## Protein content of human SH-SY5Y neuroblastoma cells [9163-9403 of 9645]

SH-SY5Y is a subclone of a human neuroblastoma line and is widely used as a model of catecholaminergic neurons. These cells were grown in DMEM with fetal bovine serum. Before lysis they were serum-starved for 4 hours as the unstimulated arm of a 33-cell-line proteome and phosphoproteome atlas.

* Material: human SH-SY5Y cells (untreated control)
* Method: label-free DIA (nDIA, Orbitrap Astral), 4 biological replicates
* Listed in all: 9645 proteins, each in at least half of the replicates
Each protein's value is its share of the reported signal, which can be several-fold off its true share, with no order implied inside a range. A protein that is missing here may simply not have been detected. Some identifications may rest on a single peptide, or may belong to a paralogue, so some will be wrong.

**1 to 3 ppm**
* ABCB11 – Bile salt export pump [O95342]
* ACVR2A – Activin receptor type-2A [P27037]
* ADAMTS19 – A disintegrin and metalloproteinase with thrombospondin motifs 19 [Q8TE59]
* AGO4 – Protein argonaute-4 [Q9HCK5]
* AMH – Muellerian-inhibiting factor [P03971]
* ANKRD9 – Ankyrin repeat domain-containing protein 9 [Q96BM1]
* ARL16 – ADP-ribosylation factor-like protein 16 [Q0P5N6]
* ASIC1 – Acid-sensing ion channel 1 [P78348]
* ASPHD2 – Aspartate beta-hydroxylase domain-containing protein 2 [Q6ICH7]
* ATG10 – Ubiquitin-like-conjugating enzyme ATG10 [Q9H0Y0]
* ATG4D – Cysteine protease ATG4D [Q86TL0]
* B4GALNT4 – N-acetyl-beta-glucosaminyl-glycoprotein 4-beta-N-acetylgalactosaminyltransferase 1 [Q76KP1]
* BAHD1 – Bromo adjacent homology domain-containing 1 protein [Q8TBE0]
* BEND7 – BEN domain-containing protein 7 [Q8N7W2]
* BTBD7 – BTB/POZ domain-containing protein 7 [Q9P203]
* C17orf100 – Uncharacterized protein C17orf100 [A8MU93]
* CADM2 – Cell adhesion molecule 2 [Q8N3J6]
* CADPS – Calcium-dependent secretion activator 1 [Q9ULU8]
* CASKIN1 – Caskin-1 [Q8WXD9]
* CBY1 – Protein chibby homolog 1 [Q9Y3M2]
* CCDC142 – Coiled-coil domain-containing protein 142 [Q17RM4]
* CCDC34 – Coiled-coil domain-containing protein 34 [Q96HJ3]
* CCSAP – Centriole, cilia and spindle-associated protein [Q6IQ19]
* CDH13 – Cadherin-13 [P55290]
* CDKL5 – Cyclin-dependent kinase-like 5 [O76039]
* CDON – Cell adhesion molecule-related/down-regulated by oncogenes [Q4KMG0]
* CEP57L1 – Centrosomal protein CEP57L1 [Q8IYX8]
* CFAP99 – Cilia- and flagella-associated protein 99 [D6REC4]
* CHST12 – Carbohydrate sulfotransferase 12 [Q9NRB3]
* CLIP4 – CAP-Gly domain-containing linker protein 4 [Q8N3C7]
* CLSTN3 – Calsyntenin-3 [Q9BQT9]
* CNNM1 – Metal transporter CNNM1 [Q9NRU3]
* CNTN6 – Contactin-6 [Q9UQ52]
* COL4A1 – Collagen alpha-1(IV) chain [P02462]
* COX10 – Protoheme IX farnesyltransferase, mitochondrial [Q12887]
* CSPP1 – Centrosome and spindle pole-associated protein 1 [Q1MSJ5]
* CYBA – Cytochrome b-245 light chain [P13498]
* DENND2C – DENN domain-containing protein 2C [Q68D51]
* DNALI1 – Axonemal dynein light intermediate polypeptide 1 [O14645]
* DZIP1 – Cilium assembly protein DZIP1 [Q86YF9]
* E2F7 – Transcription factor E2F7 [Q96AV8]
* E4F1 – Transcription factor E4F1 [Q66K89]
* EBF1 – Transcription factor COE1 [Q9UH73]
* EFHD1 – EF-hand domain-containing protein D1 [Q9BUP0]
* ELAPOR2 – Endosome/lysosome-associated apoptosis and autophagy regulator family member 2 [A8MWY0]
* ELOF1 – Transcription elongation factor 1 homolog [P60002]
* ELOVL6 – Very long chain fatty acid elongase 6 [Q9H5J4]
* ENOX2 – Ecto-NOX disulfide-thiol exchanger 2 [Q16206]
* EP400P1 – Putative EP400-like protein [Q6ZTU2]
* ERVK3-1 – Endogenous retrovirus group K3 member 1 [B3KNS4]
* FAAP24 – Fanconi anemia core complex-associated protein 24 [Q9BTP7]
* FAM135A – Protein FAM135A [Q9P2D6]
* FAM13A – Protein FAM13A [O94988]
* FAM13B – Protein FAM13B [Q9NYF5]
* FAM219A – Protein FAM219A [Q8IW50]
* FBXL2 – F-box/LRR-repeat protein 2 [Q9UKC9]
* FBXO33 – F-box only protein 33 [Q7Z6M2]
* FBXW7 – F-box/WD repeat-containing protein 7 [Q969H0]
* FEM1A – Protein fem-1 homolog A [Q9BSK4]
* FKTN – Ribitol-5-phosphate transferase FKTN [O75072]
* FMNL1 – Formin-like protein 1 [O95466]
* FUZ – Protein fuzzy homolog [Q9BT04]
* GAS2L3 – GAS2-like protein 3 [Q86XJ1]
* GLYCTK – Glycerate kinase [Q8IVS8]
* GPR155 – Lysosomal cholesterol signaling protein [Q7Z3F1]
* GPX3 – Glutathione peroxidase 3 [P22352]
* GSTM4 – Glutathione S-transferase Mu 4 [Q03013]
* HELQ – Helicase POLQ-like [Q8TDG4]
* HERPUD1 – Homocysteine-responsive endoplasmic reticulum-resident ubiquitin-like domain member 1 protein [Q15011]
* HINFP – Histone H4 transcription factor [Q9BQA5]
* HIPK2 – Homeodomain-interacting protein kinase 2 [Q9H2X6]
* HMX1 – Homeobox protein HMX1 [Q9NP08]
* HNRNPA1L2 – Heterogeneous nuclear ribonucleoprotein A1-like 2 [Q32P51]
* HS6ST1 – Heparan-sulfate 6-O-sulfotransferase 1 [O60243]
* HUNK – Hormonally up-regulated neu tumor-associated kinase [P57058]
* IFT43 – Intraflagellar transport protein 43 homolog [Q96FT9]
* IGSF9B – Protein turtle homolog B [Q9UPX0]
* INPP5E – Phosphatidylinositol polyphosphate 5-phosphatase type IV [Q9NRR6]
* INPP5J – Phosphatidylinositol 4,5-bisphosphate 5-phosphatase A [Q15735]
* INTU – Protein inturned [Q9ULD6]
* JAKMIP2 – Janus kinase and microtubule-interacting protein 2 [Q96AA8]
* JOSD2 – Josephin-2 [Q8TAC2]
* KCNAB1 – Voltage-gated potassium channel subunit beta-1 [Q14722]
* KCTD13 – BTB/POZ domain-containing adapter for CUL3-mediated RhoA degradation protein 1 [Q8WZ19]
* KDM4D – Lysine-specific demethylase 4D [Q6B0I6]
* KLHL2 – Kelch-like protein 2 [O95198]
* KRBA2 – KRAB-A domain-containing protein 2 [Q6ZNG9]
* KRCC1 – Lysine-rich coiled-coil protein 1 [Q9NPI7]
* LDLRAD3 – Low-density lipoprotein receptor class A domain-containing protein 3 [Q86YD5]
* LEF1 – Lymphoid enhancer-binding factor 1 [Q9UJU2]
* LIPT2 – Octanoyl-[acyl-carrier-protein]:protein N-octanoyltransferase LIPT2, mitochondrial [A6NK58]
* LMOD2 – Leiomodin-2 [Q6P5Q4]
* LRFN1 – Leucine-rich repeat and fibronectin type III domain-containing protein 1 [Q9P244]
* LYSMD3 – LysM and putative peptidoglycan-binding domain-containing protein 3 [Q7Z3D4]
* MAP3K11 – Mitogen-activated protein kinase kinase kinase 11 [Q16584]
* MATN3 – Matrilin-3 [O15232]
* MCTS2 – Malignant T-cell-amplified sequence 2 [A0A3B3IRV3]
* METTL25 – Probable methyltransferase-like protein 25 [Q8N6Q8]
* MFAP3 – Microfibril-associated glycoprotein 3 [P55082]
* MFSD11 – UNC93-like protein MFSD11 [O43934]
* MFSD14A – Hippocampus abundant transcript 1 protein [Q96MC6]
* MICU3 – Calcium uptake protein 3, mitochondrial [Q86XE3]
* MMP24OS – Protein MMP24OS [A0A0U1RRL7]
* MPV17L – Mpv17-like protein [Q2QL34]
* MSANTD7 – Myb/SANT-like DNA-binding domain-containing protein 7 [A0A1W2PQ72]
* MTMR8 – Phosphatidylinositol-3,5-bisphosphate 3-phosphatase MTMR8 [Q96EF0]
* MTSS1 – Protein MTSS 1 [O43312]
* MUC19 – Mucin-19 [Q7Z5P9]
* MYO1F – Unconventional myosin-If [O00160]
* NEIL3 – Endonuclease 8-like 3 [Q8TAT5]
* NIPA2 – Magnesium transporter NIPA2 [Q8N8Q9]
* NLK – Serine/threonine-protein kinase NLK [Q9UBE8]
* NPRL2 – GATOR1 complex protein NPRL2 [Q8WTW4]
* NPW – Neuropeptide W [Q8N729]
* NUDT7 – Peroxisomal coenzyme A diphosphatase NUDT7 [P0C024]
* OAF – Out at first protein homolog [Q86UD1]
* ODAD4 – Outer dynein arm-docking complex subunit 4 [Q96NG3]
* OGFRL1 – Opioid growth factor receptor-like protein 1 [Q5TC84]
* PAG1 – Phosphoprotein associated with glycosphingolipid-enriched microdomains 1 [Q9NWQ8]
* PCARE – Photoreceptor cilium actin regulator [A6NGG8]
* PCLO – Protein piccolo [Q9Y6V0]
* PER1 – Period circadian protein homolog 1 [O15534]
* PGAM2 – Phosphoglycerate mutase 2 [P15259]
* PIGC – Phosphatidylinositol N-acetylglucosaminyltransferase subunit C [Q92535]
* PIGL – N-acetylglucosaminyl-phosphatidylinositol de-N-acetylase [Q9Y2B2]
* PIWIL1 – Piwi-like protein 1 [Q96J94]
* PLEKHA7 – Pleckstrin homology domain-containing family A member 7 [Q6IQ23]
* PLEKHG4B – Pleckstrin homology domain-containing family G member 4B [Q96PX9]
* PLEKHG5 – Pleckstrin homology domain-containing family G member 5 [O94827]
* POLM – DNA-directed DNA/RNA polymerase mu [Q9NP87]
* PPP1R3E – Protein phosphatase 1 regulatory subunit 3E [Q9H7J1]
* PRADC1 – Protease-associated domain-containing protein 1 [Q9BSG0]
* PROS1 – Vitamin K-dependent protein S [P07225]
* PROSER2 – Proline and serine-rich protein 2 [Q86WR7]
* PROSER3 – Proline and serine-rich protein 3 [Q2NL68]
* PSEN2 – Presenilin-2 [P49810]
* PTCH1 – Protein patched homolog 1 [Q13635]
* RAB36 – Ras-related protein Rab-36 [O95755]
* RAB38 – Ras-related protein Rab-38 [P57729]
* RARG – Retinoic acid receptor gamma [P13631]
* RCBTB2 – RCC1 and BTB domain-containing protein 2 [O95199]
* RCHY1 – RING finger and CHY zinc finger domain-containing protein 1 [Q96PM5]
* RETREG1 – Reticulophagy regulator 1 [Q9H6L5]
* REV1 – DNA repair protein REV1 [Q9UBZ9]
* REXO5 – RNA exonuclease 5 [Q96IC2]
* RHBDD1 – Rhomboid-related protein 4 [Q8TEB9]
* RHOBTB2 – Rho-related BTB domain-containing protein 2 [Q9BYZ6]
* RIMKLB – Beta-citrylglutamate synthase B [Q9ULI2]
* RNF11 – RING finger protein 11 [Q9Y3C5]
* RNF112 – RING finger protein 112 [Q9ULX5]
* RNF130 – E3 ubiquitin-protein ligase RNF130 [Q86XS8]
* RNF145 – RING finger protein 145 [Q96MT1]
* ROBO3 – Roundabout homolog 3 [Q96MS0]
* RPS6KA6 – Ribosomal protein S6 kinase alpha-6 [Q9UK32]
* RPUSD1 – RNA pseudouridylate synthase domain-containing protein 1 [Q9UJJ7]
* RTN4R – Reticulon-4 receptor [Q9BZR6]
* RUNX1T1 – Protein CBFA2T1 [Q06455]
* RWDD2A – RWD domain-containing protein 2A [Q9UIY3]
* SAMD10 – Sterile alpha motif domain-containing protein 10 [Q9BYL1]
* SAMD14 – Sterile alpha motif domain-containing protein 14 [Q8IZD0]
* SAMD8 – Sphingomyelin synthase-related protein 1 [Q96LT4]
* SANBR – SANT and BTB domain regulator of class switch recombination [Q6NSI8]
* SCAND1 – SCAN domain-containing protein 1 [P57086]
* SEMA6D – Semaphorin-6D [Q8NFY4]
* SEMA7A – Semaphorin-7A [O75326]
* SFI1 – Protein SFI1 homolog [A8K8P3]
* SH2D3C – SH2 domain-containing protein 3C [Q8N5H7]
* SHLD3 – Shieldin complex subunit 3 [Q6ZNX1]
* SIX6 – Homeobox protein SIX6 [O95475]
* SKIDA1 – SKI/DACH domain-containing protein 1 [Q1XH10]
* SKIL – Ski-like protein [P12757]
* SLC16A10 – Monocarboxylate transporter 10 [Q8TF71]
* SLC1A1 – Excitatory amino acid transporter 3 [P43005]
* SLC41A3 – Solute carrier family 41 member 3 [Q96GZ6]
* SLC44A5 – Choline transporter-like protein 5 [Q8NCS7]
* SLC8A2 – Sodium/calcium exchanger 2 [Q9UPR5]
* SLC8A3 – Sodium/calcium exchanger 3 [P57103]
* SMPD2 – Sphingomyelin phosphodiesterase 2 [O60906]
* SNAPC5 – snRNA-activating protein complex subunit 5 [O75971]
* SPATA13 – Spermatogenesis-associated protein 13 [Q96N96]
* SPTB – Spectrin beta chain, erythrocytic [P11277]
* SREK1IP1 – Protein SREK1IP1 [Q8N9Q2]
* SRRM3 – Serine/arginine repetitive matrix protein 3 [A6NNA2]
* STARD5 – StAR-related lipid transfer protein 5 [Q9NSY2]
* STK17B – Serine/threonine-protein kinase 17B [O94768]
* STRADB – STE20-related kinase adapter protein beta [Q9C0K7]
* STXBP5L – Syntaxin-binding protein 5-like [Q9Y2K9]
* SULT1C4 – Sulfotransferase 1C4 [O75897]
* SYDE1 – Rho GTPase-activating protein SYDE1 [Q6ZW31]
* SYNPO2L – Synaptopodin 2-like protein [Q9H987]
* TBC1D12 – TBC1 domain family member 12 [O60347]
* TBC1D32 – Protein broad-minded [Q96NH3]
* TBC1D8 – TBC1 domain family member 8 [O95759]
* TBL1Y – F-box-like/WD repeat-containing protein TBL1Y [Q9BQ87]
* TCF7 – Transcription factor 7 [P36402]
* TET3 – Methylcytosine dioxygenase TET3 [O43151]
* TFPI2 – Tissue factor pathway inhibitor 2 [P48307]
* TIAM2 – Rho guanine nucleotide exchange factor TIAM2 [Q8IVF5]
* TICAM1 – TIR domain-containing adapter molecule 1 [Q8IUC6]
* TMCO6 – Transmembrane and coiled-coil domain-containing protein 6 [Q96DC7]
* TMEM268 – Transmembrane protein 268 [Q5VZI3]
* TMEM35B – Transmembrane protein 35B [Q8NCS4]
* TMEM38A – Trimeric intracellular cation channel type A [Q9H6F2]
* TRAF4 – TNF receptor-associated factor 4 [Q9BUZ4]
* TRIM23 – E3 ubiquitin-protein ligase TRIM23 [P36406]
* TSPAN33 – Tetraspanin-33 [Q86UF1]
* TSPYL4 – Testis-specific Y-encoded-like protein 4 [Q9UJ04]
* TTBK2 – Tau-tubulin kinase 2 [Q6IQ55]
* ZBTB24 – Zinc finger and BTB domain-containing protein 24 [O43167]
* ZBTB37 – Zinc finger and BTB domain-containing protein 37 [Q5TC79]
* ZBTB45 – Zinc finger and BTB domain-containing protein 45 [Q96K62]
* ZBTB6 – Zinc finger and BTB domain-containing protein 6 [Q15916]
* ZBTB8B – Zinc finger and BTB domain-containing protein 8B [Q8NAP8]
* ZCCHC14 – Zinc finger CCHC domain-containing protein 14 [Q8WYQ9]
* ZDBF2 – DBF4-type zinc finger-containing protein 2 [Q9HCK1]
* ZFP14 – Zinc finger protein 14 homolog [Q9HCL3]
* ZIK1 – Zinc finger protein interacting with ribonucleoprotein K [Q3SY52]
* ZNF112 – Zinc finger protein 112 [Q9UJU3]
* ZNF202 – Zinc finger protein 202 [O95125]
* ZNF205 – Transcriptional repressor RHIT [O95201]
* ZNF227 – Zinc finger protein 227 [Q86WZ6]
* ZNF284 – Zinc finger protein 284 [Q2VY69]
* ZNF329 – Zinc finger protein 329 [Q86UD4]
* ZNF395 – Zinc finger protein 395 [Q9H8N7]
* ZNF43 – Zinc finger protein 43 [P17038]
* ZNF436 – Zinc finger protein 436 [Q9C0F3]
* ZNF485 – Zinc finger protein 485 [Q8NCK3]
* ZNF501 – Zinc finger protein 501 [Q96CX3]
* ZNF513 – Zinc finger protein 513 [Q8N8E2]
* ZNF555 – Zinc finger protein 555 [Q8NEP9]
* ZNF569 – Zinc finger protein 569 [Q5MCW4]
* ZNF584 – Zinc finger protein 584 [Q8IVC4]
* ZNF589 – Zinc finger protein 589 [Q86UQ0]
* ZNF628 – Zinc finger protein 628 [Q5EBL2]
* ZNF730 – Putative zinc finger protein 730 [Q6ZMV8]
* ZNF766 – Zinc finger protein 766 [Q5HY98]
* ZNF784 – Zinc finger protein 784 [Q8NCA9]
* ZNF839 – Zinc finger protein 839 [A8K0R7]
* ZNF888 – Zinc finger protein 888 [P0CJ79]
* ZSCAN12 – Zinc finger and SCAN domain-containing protein 12 [O43309]
* ZSWIM6 – Zinc finger SWIM domain-containing protein 6 [Q9HCJ5]